**GAMMACA3, Gamma carbonic anhydrase 3, mitochondrial, Arabidopsis thaliana [Q94AU7]**

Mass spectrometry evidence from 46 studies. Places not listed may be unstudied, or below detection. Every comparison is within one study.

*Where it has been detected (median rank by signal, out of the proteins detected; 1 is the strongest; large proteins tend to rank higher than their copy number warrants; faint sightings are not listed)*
  cultured cells  rank 670 of 3500 (3 studies, 390 to 1100)
  embryo  rank 640 of 1900 (1 study)
  mature pollen  rank 1100 of 3700 (1 study)
  root  rank 1600 of 5700 (6 studies, 1100 to 2400)
  leaf trichomes  rank 640 of 940 (1 study)
  seedling  rank 1500 of 4200 (14 studies, middle half 1200 to 1800)
  whole plant  rank 1600 of 4600 (5 studies, 1400 to 1900)
  leaf  rank 1400 of 3100 (8 studies, middle half 830 to 1500)
  seed  rank 2600 of 7800 (1 study)
  dry seed  rank 1600 of 2800 (1 study)
  seedling (Arabidopsis thaliana with Actinacidiphila bryophytorum)  rank 1500 of 2400 (1 study)
  shoot  rank 2500 of 5200 (4 studies, 1600 to 3600)
  cell suspension culture  rank 3200 of 4800 (1 study)

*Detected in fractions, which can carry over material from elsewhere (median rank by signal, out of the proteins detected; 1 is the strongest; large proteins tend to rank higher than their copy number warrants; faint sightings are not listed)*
  root, plasma membrane  rank 76 of 4800 (1 study)
  pollen, mitochondria  rank 110 of 880 (1 study)
  chloroplasts  rank 550 of 3700 (1 study)
  leaf, membranes  rank 610 of 2600 (1 study)
  seed, polysomes  rank 1500 of 6400 (1 study)

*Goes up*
  roots of Arabidopsis thaliana seedlings | G. diazotrophicus PAL5 volatiles (21 days) vs no volatiles | 1.8-fold (n=3)
  6-day-old Arabidopsis thaliana Col-0 seedlings | lincomycin vs untreated, in Col-0 | 1.7-fold (n=3)

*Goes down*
  leaves of 5-week-old Arabidopsis thaliana Col-0 plants | 8 h high light vs normal light | 1.9-fold (n=4)
  Arabidopsis thaliana cell suspension cultures | light-grown vs dark-grown | 1.7-fold (n=4)